PTCD2 Pentatricopeptide repeat-containing protein 2, mitochondrial, Homo sapiens [Q8WV60]

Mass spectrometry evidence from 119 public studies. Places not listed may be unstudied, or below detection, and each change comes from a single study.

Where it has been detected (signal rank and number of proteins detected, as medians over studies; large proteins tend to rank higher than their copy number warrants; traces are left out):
  A2780 cells — no. 1200 of 7600 (2 studies, 230 to 2200)
  OV231 cells — no. 1600 of 7200 (1 study)
  PEO1 cells — no. 1500 of 6300 (1 study)
  OVCAR-3 cells — no. 2000 of 7300 (1 study)
  OV81.2 cells — no. 2000 of 7200 (1 study)
  IMR-90 cells — no. 2800 of 7500 (1 study)
  blastocyst — no. 2600 of 5800 (1 study)
  Kasumi-1 cells — no. 1900 of 3000 (1 study)
  SK-BR-3 cells — no. 2700 of 5600 (1 study)
  osteosarcoma cells — no. 3200 of 7100 (1 study)
  bone marrow mesenchymal stem cells — no. 3300 of 7100 (1 study)
  giant cell tumor of bone cells — no. 3300 of 7000 (1 study)
  N/TERT-1 keratinocytes — no. 3300 of 6900 (1 study)
  GSC456 glioblastoma stem cells — no. 3300 of 7000 (1 study)
  MCF10A cells — no. 3300 of 6400 (2 studies, 2600 to 4000)
  HCT116 cells — no. 3600 of 7800 (7 studies, 2700 to 6400)
  glioma stem cells — no. 3900 of 8500 (2 studies, 3000 to 4700)
  LNCaP cells — no. 3700 of 7700 (2 studies, 2900 to 4500)
  colorectal cancer organoids — no. 3400 of 6200 (1 study)
  SUM159PT cells — no. 3300 of 5600 (3 studies, 2500 to 3800)
  MEL202 R625G-DEG cells — no. 4000 of 7900 (1 study)
  osteoblasts — no. 4000 of 7100 (1 study)
  MIA PaCa-2 cells — no. 4000 of 7400 (2 studies, 3000 to 5100)
  renal proximal tubular epithelial cells — no. 4200 of 7500 (1 study)
  MDA-MB-231-LM2 cells — no. 3600 of 5600 (1 study)
  renal proximal tubular epithelial cells (Homo sapiens with BK polyomavirus) — no. 4200 of 7500 (1 study)
  H460 cells — no. 4000 of 6500 (1 study)
  K562 cells — no. 4200 of 7000 (7 studies, 3900 to 4700)
  HT-29 cells — no. 4400 of 7500 (1 study)
  SNU-C5 cells (Homo sapiens with Escherichia coli) — no. 5000 of 9100 (1 study)
  glioblastoma cells — no. 4900 of 8700 (2 studies, 3800 to 6000)
  SNU-C5 cells — no. 4700 of 8000 (1 study)
  induced pluripotent stem cells — no. 4700 of 8000 (5 studies, 3700 to 6400)
  NB1 cells — no. 4900 of 8300 (2 studies, 3900 to 5800)
  A375 cells — no. 4500 of 7200 (2 studies, 3600 to 5500)
  A549 cells (Homo sapiens with Influenza A virus) — no. 5000 of 8800 (2 studies, 4800 to 5200)
  MDA-MB-468 cells — no. 4900 of 8200 (2 studies, 3400 to 6300)
  THP-1 macrophages (Homo sapiens with Vaccinia virus) — no. 4600 of 7200 (1 study)
  A549 cells — no. 4800 of 7700 (6 studies, 3600 to 5700)
  lymphoma cell lines — no. 5200 of 9100 (1 study)
  QBI-293 cells — no. 4600 of 7000 (1 study)
  BT-474 cells — no. 4800 of 7700 (2 studies, 3300 to 6400)
  HAP1 cells — no. 4700 of 7100 (4 studies, 4300 to 5500)
  GP2d cells — no. 4600 of 6700 (1 study)
  OCI-Ly1 cells — no. 5000 of 7900 (1 study)
  MDA-MB-231 cells — no. 4900 of 7600 (2 studies, 3400 to 6400)
  urothelial cells (Homo sapiens with BK polyomavirus) — no. 4900 of 7500 (1 study)
  NALM-6 cells — no. 5100 of 8100 (1 study)
  THP-1 macrophages — no. 4700 of 7100 (1 study)
  urothelial cells — no. 4900 of 7500 (1 study)
  DAOY cells — no. 4800 of 7000 (1 study)
  valve interstitial cells — no. 5000 of 7600 (1 study)
  CD4+ T cells — no. 5100 of 7700 (1 study)
  HEK293T cells — no. 5300 of 8500 (3 studies, 5100 to 5700)
  RKO cells — no. 5000 of 7300 (1 study)
  WM239A cells — no. 5000 of 7200 (1 study)
  SH-SY5Y cells — no. 5700 of 9400 (2 studies, 5600 to 5800)
  MCF7 cells — no. 5200 of 7700 (2 studies, 4200 to 6200)
  Merkel cell carcinoma xenograft tumor (Homo sapiens with Mus musculus) — no. 6100 of 11000 (1 study)
  cultured cancer cells — no. 5400 of 8300 (1 study)
  embryonic stem cells — no. 5700 of 9300 (2 studies, 5600 to 5900)
  U2OS cells — no. 5100 of 7400 (3 studies, 4500 to 6700)
  PC-3 cells — no. 5300 of 7900 (2 studies, 4700 to 6000)
  PANC-1 cells — no. 5300 of 7800 (3 studies, 3800 to 6000)
  HEK293 cells — no. 5800 of 9100 (4 studies, 5400 to 7500)
  D283 Med cells — no. 6000 of 9600 (1 study)
  prostate cancer cells — no. 6000 of 9600 (1 study)
  HT-1080 cells — no. 5900 of 8900 (1 study)
  embryoid bodies — no. 6100 of 9500 (1 study)
  DLD-1 cells — no. 6100 of 9300 (2 studies, 6100 to 6200)
  kidney tubular epithelial cells — no. 6200 of 9200 (1 study)
  SW1463 cells — no. 6000 of 8600 (1 study)
  LS180 cells — no. 6800 of 11000 (1 study)
  foreskin fibroblasts — no. 6200 of 9000 (1 study)

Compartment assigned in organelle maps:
  mitochondrion — NCI-H1975 cells, NCI-H2009 cells, Flp-In 293 cells, HEK293 cells, SGBS adipocytes, THP-1 cells, A549 cells

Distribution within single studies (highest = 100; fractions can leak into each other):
  T47D cells 100, CAL-51 cells 60, MDA-MB-157 cells 52, HCC1419 cells 42, down to SUM149PT cells 31
  MIA PaCa-2 cells 100, PANC-1 cells 55, Panc 10.05 cells 38, AsPC-1 cells 27, down to SW1990 cells 1

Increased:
  primary B cells isolated from human peripheral blood and cultured | EBV infection (2 days) vs uninfected | 2.3× (n=3)
  primary B cells isolated from human peripheral blood and cultured | EBV infection (4 days) vs uninfected | 6.3× (n=3)
  primary B cells isolated from human peripheral blood and cultured | EBV infection (7 days) vs uninfected | 6.1× (n=3)
  primary B cells isolated from human peripheral blood and cultured | EBV infection (14 days) vs uninfected | 5.6× (n=3)
  primary B cells isolated from human peripheral blood and cultured | EBV infection (28 days) vs uninfected | 5.2× (n=3)
  human HCT116 cells with auxin-inducible degron-tagged UPF1 | auxin-induced UPF1 depletion (12 h) vs DMSO | 1.6× (n=3)
  human HCT116 cells with auxin-inducible degron-tagged UPF1 | auxin-induced UPF1 depletion (15 h) vs DMSO | 1.6× (n=5)
  human HCT116 cells with auxin-inducible degron-tagged UPF1 | auxin-induced UPF1 depletion (18 h) vs DMSO | 1.8× (n=5)
  human HCT116 cells with auxin-inducible degron-tagged UPF1 | auxin-induced UPF1 depletion (24 h) vs DMSO | 1.7× (n=4)
  mitoplasts from human HEK293 cells | ATPAF1, ATPAF2 and FMC1 triple knockout vs wild type | 1.9× (n=2)
  human HEK293T cells | chronic heat stress 39 °C for 1 day vs 37 °C, wild type | 5× (n=3)
  human HEK293T cells | chronic heat stress 39 °C for 4 days vs 37 °C, wild type | 4.8× (n=3)
  human HEK293T cells | chronic heat stress 39 °C for 1 day vs 37 °C, Hsp90α knockout | 4× (n=3)
  human HMC3 microglial cells | Torin2 (24 h) vs DMSO | 2.9× (n=3)
  human induced pluripotent stem cells 201B7 vs human dermal fibroblasts HDF1388 in culture | iPSC 201B7 vs parental dermal fibroblasts | quantified only in iPSC (n=3)
  human LNCaP prostate cancer cells vs human RWPE-1 benign prostate epithelial cells | LNCaP prostate cancer cells vs benign RWPE-1 cells, both in MEM | 2.9× (n=3)
  human MM.1S multiple myeloma cells | E14 (1 µM, 18 h) vs DMSO | 2.3× (n=4)
  mitochondria isolated from human MOLM-13 Cas9-expressing leukemia cells | COX4I1 sgRNA vs control sgRNA | 1.4× (n=3)
  human NB1 neuroblastoma cells | ALKAL2 with lorlatinib vs ALKAL2 alone, 24 h | 1.3× (n=2)
  human PC3 prostate cancer cells vs human RWPE-1 benign prostate epithelial cells | PC3 prostate cancer cells vs benign RWPE-1 cells, both in MEM | 2× (n=3)
  PMA-differentiated human THP-1 macrophages | MVA infection (12 h) vs mock-infected (12 h) | 1.3× (n=2)

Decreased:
  human Calu-3 cells | SARS-CoV-2 infection (24 h) vs mock | 1.3× (n=3)
  cultured human cancer cells | IMT1 (48 h) vs untreated | 2.4× (n=5)
  cultured human cancer cells | IMT1 (96 h) vs untreated | 4.7× (n=5)
  engineered cardiac microtissues from human embryonic stem cell-derived cardiomyocytes and fibroblasts | hESC-macrophage engraftment vs no macrophages, day 3 | 2× (n=7)
  cultured human cells | covalent PIN1 inhibitor CL41 vs DMSO | 1.5× (n=2)
  human DU145 prostate cancer cells | GC7 vs untreated | quantified only in DU145 control (n=3)
  embryoid bodies differentiated from human HS980 embryonic stem cells vs human HS980 embryonic stem cells | embryoid body differentiation vs undifferentiated stem cells | 1.4× (n=3)
  human GSC456 glioblastoma stem cells | YRDC knockdown vs control knockdown, both in high threonine medium | 1.5× (n=4)
  human Hap1 cells | chloroquine vs untreated, both DDI2 knockout | 1.4× (n=2)
  human HEK293 wild-type cells | hypoxia (1% O2, 1 week) vs normoxia (21% O2) | 1.9× (n=3)
  human HEK293T cells | MLN4924 (2 µM, 24 h) vs DMSO | 1.8× (n=3)
  human HT-1080 fibrosarcoma cells | elesclomol with CuCl2 vs vehicle (DMSO) | 2.9× (n=3)
  proliferative early-passage human IMR90 lung fibroblasts | DMAG-17 (3 days) vs untreated | 1.7× (n=3)
  proliferative early-passage human IMR90 lung fibroblasts | hydrogen peroxide (2 h, lysed 24 h later) vs untreated | quantified only in untreated (n=3)
  induced hepatocytes differentiated from human iPSCs in culture vs human induced pluripotent stem cells | induced hepatocytes vs iPSCs, both control | quantified only in iPSC control (n=5)
  human hiPSC-derived Ngn2-induced neurons vs human hiPSCs | Ngn2-induced neurons (18 days) vs hiPSCs | 3× (n=2)
  H9 human embryonic stem cells differentiating into induced neurons by NGN2 induction | day 6 vs day 0 of neuronal differentiation | 1.3× (n=2)
  H9 human embryonic stem cells differentiating into induced neurons by NGN2 induction | day 8 vs day 0 of neuronal differentiation | 2.6× (n=2)
  H9 human embryonic stem cells differentiating into induced neurons by NGN2 induction | day 10 vs day 0 of neuronal differentiation | 2.4× (n=2)
  H9 human embryonic stem cells differentiating into induced neurons by NGN2 induction | day 12 vs day 0 of neuronal differentiation | 3.4× (n=2)
  human iPSC-derived cells carrying doxycycline-inducible NGN2, cultured feeder-free | day 7 of neuronal induction vs undifferentiated iPSCs | 1.5× (n=3)
  human iPSC-derived cells carrying doxycycline-inducible NGN2, cultured feeder-free | day 14 of neuronal induction vs undifferentiated iPSCs | 1.5× (n=3)
  human KOLF2.1J iPSCs differentiated into neurons in culture | day 10 of neuronal differentiation vs undifferentiated iPSCs | 2.4× (n=5)
  human KOLF2.1J iPSCs differentiated into neurons in culture | day 21 of neuronal differentiation vs undifferentiated iPSCs | 1.7× (n=5)
  human KOLF2.1J iPSCs differentiated into neurons in culture | day 28 of neuronal differentiation vs undifferentiated iPSCs | 4× (n=5)
  human LNCaP cells grown in charcoal-stripped serum medium | 10 nM R1881 vs ethanol vehicle | 1.6× (n=3)
  human MCF10A cells | TGF-β1 (10 days) vs untreated | 1.6× (n=2)
  human MCF7 breast cancer cells | tamoxifen-resistant (TAMR) vs parental, both serum-starved and unstimulated | 2.2× (n=3)
  human MDA-MB-231 triple-negative breast cancer cells | TR-57 (150 nM, 48 h) vs DMSO vehicle | quantified only in DMSO control (n=11)
  human PaTu-8902 pancreatic cancer cells | 5 uM brequinar (24 h) vs DMSO | 1.4× (n=3)
  human PaTu-8902 pancreatic cancer cells | 500 nM brequinar (7 days) vs DMSO | 1.5× (n=3)
  human PaTu-8902 pancreatic cancer cells | 5 uM brequinar (7 days) vs DMSO | 2× (n=3)
  human SEM B-cell acute lymphoblastic leukemia cells carrying an auxin-inducible degron on CTCF | CTCF degradation by IAA (48 h) vs untreated | 1.6× (n=3)
  in vitro differentiated human SGBS adipocytes | 10 µM TBBPA vs DMSO (8 days) | 2.5× (n=4)
  in vitro differentiated human SGBS adipocytes | 10 µM TCBPA vs DMSO (8 days) | 1.6× (n=4)
  human SK-N-BE2 neuroblastoma cells | VZV infection (30 h) vs uninfected | 1.7× (n=4)

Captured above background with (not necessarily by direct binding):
  RNA pull-downs from nuclear extract of human cultured cells | modified AMANZI A RNA pull-down vs sense control RNA pull-down | quantified only in AMANZI A modified (n=3)
  RNA pull-downs from nuclear extract of human cultured cells | unmodified AMANZI A RNA pull-down vs sense control RNA pull-down | quantified only in AMANZI A unmodified (n=3)
  RNA pull-downs from nuclear extract of human cultured cells | AMANZI G RNA pull-down vs sense control RNA pull-down | quantified only in AMANZI G (n=3)
  anti-FLAG pull-downs from human HEK293T cells | Flag-YTHDC1 pull-down vs empty vector pull-down | quantified only in YTHDC1 WT (n=3)